Sorting nexin (Snx18) in Rattus norvegicus

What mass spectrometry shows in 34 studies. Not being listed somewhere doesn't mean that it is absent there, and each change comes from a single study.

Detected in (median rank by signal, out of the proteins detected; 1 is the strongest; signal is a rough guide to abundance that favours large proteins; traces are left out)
• RCS cells | rank 670 of 3400 (1 study)
• cardiac fibroblasts | rank 900 of 2800 (1 study)
• spinal cord | rank 1500 of 6700 (2 studies, 170 to 2900)
• Sertoli cells | rank 1400 of 4400 (1 study)
• primitive heart tube | rank 1800 of 7100 (1 study)
• cerebellar white matter | rank 1600 of 4900 (1 study)
• lung | rank 2100 of 7600 (2 studies, 2000 to 2100)
• bone marrow mesenchymal stromal cells | rank 2200 of 7300 (1 study)
• cerebellum molecular layer | rank 1900 of 5100 (1 study)
• cardiomyocytes | rank 1700 of 4000 (3 studies, 1400 to 2200)
• cultured neuronal cells | rank 2200 of 6300 (1 study)
• oligodendrocyte precursor cells | rank 1700 of 3400 (1 study)
• glomerulus | rank 2400 of 6200 (1 study)
• heart primordium | rank 2700 of 7200 (1 study)
• kidney | rank 2600 of 6200 (2 studies, 2300 to 2900)
• ovary | rank 1700 of 2400 (1 study)
• trigeminal ganglion | rank 2500 of 4800 (1 study)
• astrocytes | rank 2200 of 3700 (1 study)
• heart | rank 2900 of 6400 (3 studies, 2900 to 3200)
• testis | rank 2700 of 5600 (1 study)
• INS-1E cells | rank 3700 of 10000 (1 study)
• hippocampus | rank 3300 of 8000 (3 studies, 3200 to 4000)
• kidney tubules | rank 2900 of 5900 (1 study)
• neurointermediate lobe of pituitary | rank 3300 of 7300 (2 studies, 3000 to 3600)
• PC12 cells | rank 2500 of 3900 (1 study)
• INS-1 cells | rank 3100 of 5000 (1 study)
• atrial cardiomyocytes | rank 3000 of 4400 (1 study)
• right ventricle | rank 3500 of 5300 (1 study)
• left ventricle | rank 3700 of 5400 (1 study)

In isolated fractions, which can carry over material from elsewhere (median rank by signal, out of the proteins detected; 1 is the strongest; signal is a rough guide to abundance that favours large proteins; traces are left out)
• INS-1E cells, cytoplasm | rank 1900 of 6800 (1 study)

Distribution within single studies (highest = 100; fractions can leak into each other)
• lung 100, kidney 96, testis 71, skeletal muscle 49
• fractions of INS-1E cells: cytoplasm 100, whole 38, membranes 18, nucleus 11

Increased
• Tbx18 transduction vs GFP transduction — neonatal rat ventricular myocytes in culture — 1.3-fold (n=5)
• 3D spheroid culture vs 2D monolayer culture — primary cells from DMBA-induced mammary tumours of female Wistar rats, expanded in culture — 1.9-fold (n=5)

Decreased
• 3 h after oleic acid vs before treatment — lung tissue of rats — 1.8-fold (n=3)

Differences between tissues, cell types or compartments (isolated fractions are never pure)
• cardiac fibroblasts vs cardiomyocytes — Rattus norvegicus — 2.2-fold higher (n=3)
• cytoplasm vs total lysate — Rattus norvegicus INS-1E cells — 2-fold higher (n=3)
• membrane fraction vs total lysate — Rattus norvegicus INS-1E cells — 2.6-fold lower (n=3)
• nucleus vs total lysate — Rattus norvegicus INS-1E cells — 3.5-fold lower (n=3)
• leg muscle vs kidney — Rattus norvegicus — 1.8-fold lower (n=4)

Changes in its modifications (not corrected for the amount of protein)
• S190 phosphorylation (D3ZZ38): thapsigargin vs untreated — differentiated rat L6 myotubes — 1.6-fold higher (n=4)
• S190 phosphorylation (D3ZZ38): TPA vs untreated — differentiated rat L6 myotubes — 5.1-fold higher (n=3)
• S190 phosphorylation (D3ZZ38): hyperosmotic stress vs untreated — differentiated rat L6 myotubes — 2.7-fold higher (n=3)
• S196 phosphorylation (D3ZZ38): hyperosmotic stress vs untreated — differentiated rat L6 myotubes — 1.7-fold lower (n=3)